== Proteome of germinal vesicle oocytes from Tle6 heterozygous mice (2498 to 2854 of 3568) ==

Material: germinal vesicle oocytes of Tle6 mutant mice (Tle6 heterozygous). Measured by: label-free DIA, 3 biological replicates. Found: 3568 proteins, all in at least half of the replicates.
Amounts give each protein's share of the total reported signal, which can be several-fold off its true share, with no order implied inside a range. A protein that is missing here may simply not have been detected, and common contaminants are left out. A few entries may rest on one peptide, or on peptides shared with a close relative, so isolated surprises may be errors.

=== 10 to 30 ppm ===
A1bg, Alpha-1B-glycoprotein [Q19LI2]
Abhd6, Monoacylglycerol lipase ABHD6 [Q8R2Y0]
Abi2, Abl interactor 2 [P62484]
Acbd5, Acyl-CoA-binding domain-containing protein 5 [Q5XG73]
Acin1, Apoptotic chromatin condensation inducer in the nucleus [Q9JIX8]
Acot2, Acyl-coenzyme A thioesterase 2, mitochondrial [Q9QYR9]
Agap3, Arf-GAP with GTPase, ANK repeat and PH domain-containing protein 3 [Q8VHH5]
Ago2, Protein argonaute-2 [Q8CJG0]
Agpat5, 1-acyl-sn-glycerol-3-phosphate acyltransferase epsilon [Q9D1E8]
Alg1, Chitobiosyldiphosphodolichol beta-mannosyltransferase [Q921Q3]
Anapc4, Anaphase-promoting complex subunit 4 [Q91W96]
Anp32a, Acidic leucine-rich nuclear phosphoprotein 32 family member A [O35381]
Anxa3, Annexin A3 [O35639]
Ap2s1, AP-2 complex subunit sigma [P62743]
Apbb1, Amyloid beta precursor protein binding family B member 1 [Q9QXJ1]
Aph1c, Putative gamma-secretase subunit APH-1C [Q9DCZ9]
Aplf, Aprataxin and PNK-like factor [Q9D842]
Arfgap2, ADP-ribosylation factor GTPase-activating protein 2 [Q99K28]
Arfgap3, ADP-ribosylation factor GTPase-activating protein 3 [Q9D8S3]
Arhgap28, Rho GTPase-activating protein 28 [Q8BN58]
Armh3, Armadillo-like helical domain-containing protein 3 [Q6PD19]
Asf1b, Histone chaperone ASF1B [Q9DAP7]
Asph, Aspartyl/asparaginyl beta-hydroxylase [Q8BSY0]
Atg4b, Cysteine protease ATG4B [Q8BGE6]
Atg7, Ubiquitin-like modifier-activating enzyme ATG7 [Q9D906]
Atp13a1, Endoplasmic reticulum transmembrane helix translocase [Q9EPE9]
Aurka, Aurora kinase A [P97477]
Baiap2l1, BAR/IMD domain-containing adapter protein 2-like 1 [Q9DBJ3]
Bcar3, Breast cancer anti-estrogen resistance protein 3 homolog [Q9QZK2]
Bclaf1, Bcl-2-associated transcription factor 1 [Q8K019]
Bicd2, Protein bicaudal D homolog 2 [Q921C5]
Bmpr2, Bone morphogenetic protein receptor type-2 [O35607]
Bnc1, Zinc finger protein basonuclin-1 [O35914]
Brca2, Breast cancer type 2 susceptibility protein homolog [P97929]
C2cd2, C2 domain-containing protein 2 [E9Q3C1]
Cad, Multifunctional protein CAD [B2RQC6]
Caprin1, Caprin-1 [Q60865]
Cc2d1a, Coiled-coil and C2 domain-containing protein 1A [Q8K1A6]
Cd82, CD82 antigen [P40237]
Cdc34, Ubiquitin-conjugating enzyme E2 R1 [Q8CFI2]
Cdipt, CDP-diacylglycerol--inositol 3-phosphatidyltransferase [Q8VDP6]
Ceacam2, Cell adhesion molecule CEACAM2 [Q925P2]
Ces1c, Carboxylesterase 1C [P23953]
Cetn2, Centrin-2 [Q9R1K9]
Chm, Rab proteins geranylgeranyltransferase component A 1 [Q9QXG2]
Clasp2, CLIP-associating protein 2 [Q8BRT1]
Clcn5, H(+)/Cl(-) exchange transporter 5 [Q9WVD4]
Cluh, Clustered mitochondria protein homolog [Q5SW19]
Cmtr1, Cap-specific mRNA (nucleoside-2'-O-)-methyltransferase 1 [Q9DBC3]
Cnih4, Protein cornichon homolog 4 [Q9CX13]
Cog1, Conserved oligomeric Golgi complex subunit 1 [Q9Z160]
Cog4, Conserved oligomeric Golgi complex subunit 4 [Q8R1U1]
Cog8, Conserved oligomeric Golgi complex subunit 8 [Q9JJA2]
Col6a5, Collagen alpha-5(VI) chain [A6H584]
Coq7, NADPH-dependent 3-demethoxyubiquinone 3-hydroxylase, mitochondrial [P97478]
Cpne1, Copine-1 [Q8C166]
Crot, Peroxisomal carnitine O-octanoyltransferase [Q9DC50]
Csrp2, Cysteine and glycine-rich protein 2 [P97314]
Cst3, Cystatin-C [P21460]
Ctbp2, C-terminal-binding protein 2 [P56546]
Ctnnd1, Catenin delta-1 [P30999]
Dcps, m7GpppX diphosphatase [Q9DAR7]
Derl3, Derlin-3 [Q9D8K3]
Dgke, Diacylglycerol kinase epsilon [Q9R1C6]
Dhx29, ATP-dependent RNA helicase DHX29 [Q6PGC1]
Dhx36, ATP-dependent DNA/RNA helicase DHX36 [Q8VHK9]
Diaph3, Protein diaphanous homolog 3 [Q9Z207]
Dnajc2, DnaJ homolog subfamily C member 2 [P54103]
Dnajc5, DnaJ homolog subfamily C member 5 [P60904]
Dnmt3l, DNA (cytosine-5)-methyltransferase 3-like [Q9CWR8]
Drg2, Developmentally-regulated GTP-binding protein 2 [Q9QXB9]
Dusp12, Dual specificity protein phosphatase 12 [Q9D0T2]
Dym, Dymeclin [Q8CHY3]
Dync1li2, Cytoplasmic dynein 1 light intermediate chain 2 [Q6PDL0]
Edem3, ER degradation-enhancing alpha-mannosidase-like protein 3 [Q2HXL6]
Emc8, ER membrane protein complex subunit 8 [O70378]
Ercc6l, DNA excision repair protein ERCC-6-like [Q8BHK9]
Erich5, Glutamate-rich protein 5 [Q8K0S2]
Erlec1, Endoplasmic reticulum lectin 1 [Q8VEH8]
Exd2, Exonuclease 3'-5' domain-containing protein 2 [Q8VEG4]
Exosc7, Exosome complex exonuclease RRP42 [Q9D0M0]
Fa2h, Fatty acid 2-hydroxylase [Q5MPP0]
FAM120A, Constitutive coactivator of PPAR-gamma-like protein 1 [Q6A0A9]
Far1, Fatty acyl-CoA reductase 1 [Q922J9]
Fbxl4, F-box/LRR-repeat protein 4 [Q8BH70]
Fetub, Fetuin-B [Q9QXC1]
Fhit, Bis(5'-adenosyl)-triphosphatase [O89106]
Fibp, Acidic fibroblast growth factor intracellular-binding protein [Q9JI19]
Fig4, Polyphosphoinositide phosphatase [Q91WF7]
Fkbp15, FK506-binding protein 15 [Q6P9Q6]
Flnc, Filamin-C [Q8VHX6]
Fn3krp, Ketosamine-3-kinase [Q8K274]
G3bp1, Ras GTPase-activating protein-binding protein 1 [P97855]
Gar1, H/ACA ribonucleoprotein complex subunit 1 [Q9CY66]
Gatad2a, Transcriptional repressor p66 alpha [Q8CHY6]
Gch1, GTP cyclohydrolase 1 [Q05915]
Gcnt4, Beta-1,3-galactosyl-O-glycosyl-glycoprotein beta-1,6-N-acetylglucosaminyltransferase 4 [E9Q649]
Gdap1, Ganglioside-induced differentiation-associated protein 1 [O88741]
Gfm2, Ribosome-releasing factor 2, mitochondrial [Q8R2Q4]
Gigyf2, GRB10-interacting GYF protein 2 [Q6Y7W8]
Glul, Glutamine synthetase [P15105]
Gmppa, Mannose-1-phosphate guanylyltransferase regulatory subunit alpha [Q922H4]
Gnb4, Guanine nucleotide-binding protein subunit beta-4 [P29387]
Gns, N-acetylglucosamine-6-sulfatase [Q8BFR4]
Gosr1, Golgi SNAP receptor complex member 1 [O88630]
Gosr2, Golgi SNAP receptor complex member 2 [O35166]
Gsk3a, Glycogen synthase kinase-3 alpha [Q2NL51]
Gspt2, Eukaryotic peptide chain release factor GTP-binding subunit ERF3B [Q149F3]
Gtf2a1l, TFIIA-alpha and beta-like factor [Q8R4I4]
Guk1, Guanylate kinase [Q64520]
H1-1, Histone H1.1 [P43275]
H1-5, Histone H1.5 [P43276]
H2bc21/H2bc26/H2bu2, Histone H2B type 2-E [Q64524]
Hagh, Hydroxyacylglutathione hydrolase, mitochondrial [Q99KB8]
Haus4, HAUS augmin-like complex subunit 4 [Q8BFT2]
Hgs, Hepatocyte growth factor-regulated tyrosine kinase substrate [Q99LI8]
Hif1an, Hypoxia-inducible factor 1-alpha inhibitor [Q8BLR9]
Hint3, Adenosine 5'-monophosphoramidase HINT3 [Q9CPS6]
Hyi, Putative hydroxypyruvate isomerase [Q8R1F5]
Ier3ip1, Immediate early response 3-interacting protein 1 [Q9CR20]
Igf1r, Insulin-like growth factor 1 receptor [Q60751]
Ilf3, Interleukin enhancer-binding factor 3 [Q9Z1X4]
Impa2, Inositol monophosphatase 2 [Q91UZ5]
Inha, Inhibin alpha chain [Q04997]
Inpp5f, Phosphatidylinositide phosphatase SAC2 [Q8CDA1]
Iqsec1, IQ motif and SEC7 domain-containing protein 1 [Q8R0S2]
Iqsec2, IQ motif and SEC7 domain-containing protein 2 [Q5DU25]
Itga2, Integrin alpha-2 [Q62469]
Kdsr, 3-ketodihydrosphingosine reductase [Q6GV12]
Kif11, Kinesin-like protein KIF11 [Q6P9P6]
Lap3, Cytosol aminopeptidase [Q9CPY7]
Lasp1, LIM and SH3 domain protein 1 [Q61792]
Lmf1, Lipase maturation factor 1 [Q3U3R4]
Lmf2, Lipase maturation factor 2 [Q8C3X8]
Lpcat3, Lysophospholipid acyltransferase 5 [Q91V01]
Lrrc40, Leucine-rich repeat-containing protein 40 [Q9CRC8]
Lrrc57, Leucine-rich repeat-containing protein 57 [Q9D1G5]
Lsm7, U6 snRNA-associated Sm-like protein LSm7 [Q9CQQ8]
Luc7l, Putative RNA-binding protein Luc7-like 1 [Q9CYI4]
Lyar, Cell growth-regulating nucleolar protein [Q08288]
Magt1, Dolichyl-diphosphooligosaccharide--protein glycosyltransferase subunit MAGT1 [Q9CQY5]
Maoa, Amine oxidase [flavin-containing] A [Q64133]
Map1lc3a, Microtubule-associated protein 1 light chain 3 alpha [Q91VR7]
Map7, Ensconsin [O88735]
Mapkap1, Target of rapamycin complex 2 subunit MAPKAP1 [Q8BKH7]
Mboat7, Membrane-bound acylglycerophosphatidylinositol O-acyltransferase MBOAT7 [Q8CHK3]
Mcfd2, Multiple coagulation factor deficiency protein 2 homolog [Q8K5B2]
Mcoln1, Mucolipin-1 [Q99J21]
Mia3, Transport and Golgi organization protein 1 homolog [Q8BI84]
Micall2, MICAL-like protein 2 [Q3TN34]
Minpp1, Multiple inositol polyphosphate phosphatase 1 [Q9Z2L6]
Mkrn2, E3 ubiquitin-protein ligase makorin-2 [Q9ERV1]
Mlst8, Target of rapamycin complex subunit LST8 [Q9DCJ1]
Mov10, Putative helicase MOV-10 [P23249]
Mri1, Methylthioribose-1-phosphate isomerase [Q9CQT1]
Mrpl11, Large ribosomal subunit protein uL11m [Q9CQF0]
Mrpl21, Large ribosomal subunit protein bL21m [Q9D1N9]
Mrpl9, Large ribosomal subunit protein bL9m [Q99N94]
Mrps34, Small ribosomal subunit protein mS34 [Q9JIK9]
Mrrf, Ribosome-recycling factor, mitochondrial [Q9D6S7]
Ms4a1, B-lymphocyte antigen CD20 [P19437]
Msh2, DNA mismatch repair protein Msh2 [P43247]
Mtmr3, Phosphatidylinositol-3,5-bisphosphate 3-phosphatase MTMR3 [Q8K296]
Mtr, Methionine synthase [A6H5Y3]
Myef2, Myelin expression factor 2 [Q8C854]
Naa10, N-alpha-acetyltransferase 10 [Q9QY36]
Nbr1, Next to BRCA1 gene 1 protein [P97432]
Ncaph, Condensin complex subunit 2 [Q8C156]
Ncbp2, Nuclear cap-binding protein subunit 2 [Q9CQ49]
Ndufaf2, NADH dehydrogenase [ubiquinone] 1 alpha subcomplex assembly factor 2 [Q59J78]
Ndufaf5, Arginine-hydroxylase NDUFAF5, mitochondrial [A2APY7]
Npc1, NPC intracellular cholesterol transporter 1 [O35604]
Npm3, Nucleoplasmin-3 [Q9CPP0]
Ntpcr, Cancer-related nucleoside-triphosphatase homolog [Q9CQA9]
Nudt19, Acyl-coenzyme A diphosphatase NUDT19 [P11930]
Nudt2, Bis(5'-nucleosyl)-tetraphosphatase [asymmetrical] [P56380]
Nup155, Nuclear pore complex protein Nup155 [Q99P88]
Nup160, Nuclear pore complex protein Nup160 [Q9Z0W3]
Ogfr, Opioid growth factor receptor [Q99PG2]
Oosp2, Oocyte-secreted protein 2 [Q4FZG8]
Orc5, Origin recognition complex subunit 5 [Q9WUV0]
Osbpl10, Oxysterol-binding protein-related protein 10 [S4R1M9]
Osbpl9, Oxysterol-binding protein-related protein 9 [A2A8Z1]
Otud4, OTU domain-containing protein 4 [B2RRE7]
Otulin, Ubiquitin thioesterase otulin [Q3UCV8]
P3h1, Prolyl 3-hydroxylase 1 [Q3V1T4]
Pacc1, Proton-activated chloride channel [Q9D771]
Pak2, Serine/threonine-protein kinase PAK 2 [Q8CIN4]
Parg, Poly(ADP-ribose) glycohydrolase [O88622]
Pcmtd1, Protein-L-isoaspartate O-methyltransferase domain-containing protein 1 [P59913]
Pcyt1b, Choline-phosphate cytidylyltransferase B [Q811Q9]
Pde1b, Dual specificity calcium/calmodulin-dependent 3',5'-cyclic nucleotide phosphodiesterase 1B [Q01065]
Pde6d, Retinal rod rhodopsin-sensitive cGMP 3',5'-cyclic phosphodiesterase subunit delta [O55057]
Pdk1, [Pyruvate dehydrogenase (acetyl-transferring)] kinase isozyme 1, mitochondrial [Q8BFP9]
Pdp1, [Pyruvate dehydrogenase [acetyl-transferring]]-phosphatase 1, mitochondrial [Q3UV70]
Pfdn5, Prefoldin subunit 5 [Q9WU28]
Piwil1, Piwi-like protein 1 [Q9JMB7]
Pkp4, Plakophilin-4 [Q68FH0]
Pla2g15, Lysosomal phospholipase A and acyltransferase [Q8VEB4]
Pla2g6, 85/88 kDa calcium-independent phospholipase A2 [P97819]
Plbd1, Phospholipase B-like 1 [Q8VCI0]
Plp2, Proteolipid protein 2 [Q9R1Q7]
Pnpt1, Polyribonucleotide nucleotidyltransferase 1, mitochondrial [Q8K1R3]
Pole4, DNA polymerase epsilon subunit 4 [Q9CQ36]
Polr2b, DNA-directed RNA polymerase II subunit RPB2 [Q8CFI7]
Polr2e, DNA-directed RNA polymerases I, II, and III subunit RPABC1 [Q80UW8]
Prkacb, cAMP-dependent protein kinase catalytic subunit beta [P68181]
Psmd10, 26S proteasome non-ATPase regulatory subunit 10 [Q9Z2X2]
Ptbp1, Polypyrimidine tract-binding protein 1 [P17225]
Ptdss2, Phosphatidylserine synthase 2 [Q9Z1X2]
Ptgr2, Prostaglandin reductase 2 [Q8VDQ1]
Ptpn6, Tyrosine-protein phosphatase non-receptor type 6 [P29351]
Ptrh2, Peptidyl-tRNA hydrolase 2, mitochondrial [Q8R2Y8]
Pura, Transcriptional activator protein Pur-alpha [P42669]
Qrich1, Transcriptional regulator QRICH1 [Q3UA37]
Rab11fip1, Rab11 family-interacting protein 1 [Q9D620]
Rab11fip5, Rab11 family-interacting protein 5 [Q8R361]
Rab12, Ras-related protein Rab-12 [P35283]
Rab35, Ras-related protein Rab-35 [Q6PHN9]
Rab3a, Ras-related protein Rab-3A [P63011]
Rae1, mRNA export factor [Q8C570]
Rbbp5, Retinoblastoma-binding protein 5 [Q8BX09]
Rbm26, RNA-binding protein 26 [Q6NZN0]
Rbm38, RNA-binding protein 38 [Q62176]
Rdh12, Retinol dehydrogenase 12 [Q8BYK4]
Rer1, Protein RER1 [Q9CQU3]
Rfc3, Replication factor C subunit 3 [Q8R323]
Rims3, Regulating synaptic membrane exocytosis protein 3 [Q80U57]
Rnf14, E3 ubiquitin-protein ligase RNF14 [Q9JI90]
Rnps1, RNA-binding protein with serine-rich domain 1 [Q99M28]
Rogdi, Protein rogdi homolog [Q3TDK6]
Rph3a, Rabphilin-3A [P47708]
Rtn4ip1, NAD(P)H oxidoreductase RTN4IP1, mitochondrial [Q924D0]
S100a6, Protein S100-A6 [P14069]
Sar1a, Small COPII coat GTPase SAR1A [P36536]
Sarnp, SAP domain-containing ribonucleoprotein [Q9D1J3]
Sars2, Serine--tRNA ligase, mitochondrial [Q9JJL8]
Sbf1, Myotubularin-related protein 5 [Q6ZPE2]
Scyl1, N-terminal kinase-like protein [Q9EQC5]
Sdf2, Stromal cell-derived factor 2 [Q9DCT5]
Sdf2l1, Stromal cell-derived factor 2-like protein 1 [Q9ESP1]
Sec11c, Signal peptidase complex catalytic subunit SEC11C [Q9D8V7]
Sec22a, Vesicle-trafficking protein SEC22a [Q8BH47]
Senp3, Sentrin-specific protease 3 [Q9EP97]
Senp8, Sentrin-specific protease 8 [Q9D2Z4]
Sephs1, Selenide, water dikinase 1 [Q8BH69]
Setd3, Actin-histidine N-methyltransferase [Q91WC0]
Sf1, Splicing factor 1 [Q64213]
Sf3a3, Splicing factor 3A subunit 3 [Q9D554]
Sf3b4, Splicing factor 3B subunit 4 [Q8QZY9]
Sgpl1, Sphingosine-1-phosphate lyase 1 [Q8R0X7]
Slc12a6, Solute carrier family 12 member 6 [Q924N4]
Slc35b1, Solute carrier family 35 member B1 [P97858]
Slc39a6, Zinc transporter ZIP6 [Q8C145]
Slc7a2, Cationic amino acid transporter 2 [P18581]
Smarcal1, SWI/SNF-related matrix-associated actin-dependent regulator of chromatin subfamily A-like protein 1 [Q8BJL0]
Smug1, Single-strand selective monofunctional uracil DNA glycosylase [Q6P5C5]
Snapin, SNARE-associated protein Snapin [Q9Z266]
Snx6, Sorting nexin-6 [Q6P8X1]
Srsf9, Serine/arginine-rich splicing factor 9 [Q9D0B0]
Ssu72, RNA polymerase II subunit A C-terminal domain phosphatase SSU72 [Q9CY97]
Stau2, Double-stranded RNA-binding protein Staufen homolog 2 [Q8CJ67]
Strn3, Striatin-3 [Q9ERG2]
Strn4, Striatin-4 [P58404]
Stx18, Syntaxin-18 [Q8VDS8]
Supv3l1, ATP-dependent RNA helicase SUPV3L1, mitochondrial [Q80YD1]
Surf1, Surfeit locus protein 1 [P09925]
Svil, Supervillin [Q8K4L3]
Sycp2l, Synaptonemal complex protein 2-like [A0A0M3U1B0]
Tbc1d10b, TBC1 domain family member 10B [Q8BHL3]
Tcn2, Transcobalamin-2 [O88968]
Timm23, Mitochondrial import inner membrane translocase subunit Tim23 [Q9WTQ8]
Tmbim1, Protein lifeguard 3 [Q8BJZ3]
Tmem30a, Cell cycle control protein 50A [Q8VEK0]
Tnpo2, Transportin-2 [Q99LG2]
Tom1l1, TOM1-like protein 1 [Q923U0]
Top3b, DNA topoisomerase 3-beta-1 [Q9Z321]
Tra2a, Transformer-2 protein homolog alpha [Q6PFR5]
Trafd1, TRAF-type zinc finger domain-containing protein 1 [Q3UDK1]
Trim32, E3 ubiquitin-protein ligase TRIM32 [Q8CH72]
Trmt11, tRNA (guanine(10)-N(2))-methyltransferase TRMT11 [Q9CWH5]
Txndc2, Thioredoxin domain-containing protein 2 [Q6P902]
Txnrd3, Thioredoxin reductase 3 [Q99MD6]
Ube4b, Ubiquitin conjugation factor E4 B [Q9ES00]
Ufm1, Ubiquitin-fold modifier 1 [P61961]
Unc45a, Protein unc-45 homolog A [Q99KD5]
Usp2, Ubiquitin carboxyl-terminal hydrolase 2 [O88623]
Usp48, Ubiquitin carboxyl-terminal hydrolase 48 [Q3V0C5]
Vps52, Vacuolar protein sorting-associated protein 52 homolog [Q8C754]
Washc1, WASH complex subunit 1 [Q8VDD8]
Washc2, WASH complex subunit 2 [Q6PGL7]
Wdr53, WD repeat-containing protein 53 [Q9DB94]
Wfs1, Wolframin [P56695]
Wipf2, WAS/WASL-interacting protein family member 2 [Q6PEV3]
Wnt6, Protein Wnt-6 [P22727]
Xpot, Exportin-T [Q9CRT8]
Xrcc1, DNA repair protein XRCC1 [Q60596]
Xrcc4, DNA repair protein XRCC4 [Q924T3]
Yme1l1, ATP-dependent zinc metalloprotease YME1L1 [O88967]
Zc3h15, Zinc finger CCCH domain-containing protein 15 [Q3TIV5]
Zzef1, Zinc finger ZZ-type and EF-hand domain-containing protein 1 [Q5SSH7]

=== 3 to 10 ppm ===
Adam17, Disintegrin and metalloproteinase domain-containing protein 17 [Q9Z0F8]
Agk, Acylglycerol kinase, mitochondrial [Q9ESW4]
Atl2, Atlastin-2 [Q6PA06]
B1ARW8, Uncharacterized protein C1orf122 homolog
Camk2d, Calcium/calmodulin-dependent protein kinase type II subunit delta [Q6PHZ2]
Cd151, CD151 antigen [O35566]
Cep131, Centrosomal protein of 131 kDa [Q62036]
Chaf1a, Chromatin assembly factor 1 subunit A [Q9QWF0]
Chd4, Chromodomain-helicase-DNA-binding protein 4 [Q6PDQ2]
Coq3, Ubiquinone biosynthesis O-methyltransferase, mitochondrial [Q8BMS4]
Cr1l, Complement component receptor 1-like protein [Q64735]
Dhcr7, 7-dehydrocholesterol reductase [O88455]
Enah, Protein enabled homolog [Q03173]
Enoph1, Enolase-phosphatase E1 [Q8BGB7]
Ezr, Ezrin [P26040]
Flot2, Flotillin-2 [Q60634]
Foxo3, Forkhead box protein O3 [Q9WVH4]
Gcsh, Glycine cleavage system H protein, mitochondrial [Q91WK5]
Gins1, DNA replication complex GINS protein PSF1 [Q9CZ15]
Gstz1, Maleylacetoacetate isomerase [Q9WVL0]
Hdgfl2, Hepatoma-derived growth factor-related protein 2 [Q3UMU9]
Hs2st1, Heparan sulfate 2-O-sulfotransferase 1 [Q8R3H7]
Hykk, Hydroxylysine kinase [Q5U5V2]
Klhl18, Kelch-like protein 18 [E9Q4F2]
Klhl36, Kelch-like protein 36 [Q8R124]
Lig1, DNA ligase 1 [P37913]
Lpcat4, Lysophospholipid acyltransferase LPCAT4 [Q6NVG1]
Mbd3, Methyl-CpG-binding domain protein 3 [Q9Z2D8]
Mcee, Methylmalonyl-CoA epimerase, mitochondrial [Q9D1I5]
Memo1, Protein MEMO1 [Q91VH6]
Mob1b, MOB kinase activator 1B [Q8BPB0]
Mpi, Mannose-6-phosphate isomerase [Q924M7]
Mtfr1, Mitochondrial fission regulator 1 [Q99MB2]
Ncald, Neurocalcin-delta [Q91X97]
Ndfip1, NEDD4 family-interacting protein 1 [Q8R0W6]
Nup58, Nucleoporin p58/p45 [Q8R332]
Nup85, Nuclear pore complex protein Nup85 [Q8R480]
Oog3, Oogenesin-3 [Q3UWY1]
Pfkm, ATP-dependent 6-phosphofructokinase, muscle type [P47857]
Phykpl, 5-phosphohydroxy-L-lysine phospho-lyase [Q8R1K4]
Pikfyve, 1-phosphatidylinositol 3-phosphate 5-kinase [Q9Z1T6]
Polr2i, DNA-directed RNA polymerase II subunit RPB9 [P60898]
Prkaca, cAMP-dependent protein kinase catalytic subunit alpha [P05132]
Psmg2, Proteasome assembly chaperone 2 [Q9EST4]
Psrc1, Proline/serine-rich coiled-coil protein 1 [Q9D0P7]
Pym1, Partner of Y14 and mago [Q8CHP5]
Saraf, Store-operated calcium entry-associated regulatory factor [Q8R3Q0]
Septin9, Septin-9 [Q80UG5]
Smim1, Small integral membrane protein 1 [P0C8K7]
Smpd4, Sphingomyelin phosphodiesterase 4 [Q6ZPR5]
Tdrd9, ATP-dependent RNA helicase TDRD9 [Q14BI7]
Uqcc1, Ubiquinol-cytochrome c reductase complex assembly factor 1 [Q9CWU6]
Vps37c, Vacuolar protein sorting-associated protein 37C [Q8R105]
Wdr20, WD repeat-containing protein 20 [Q9D5R2]
Wdr26, WD repeat-containing protein 26 [Q8C6G8]
Yipf4, Protein YIPF4 [Q8C407]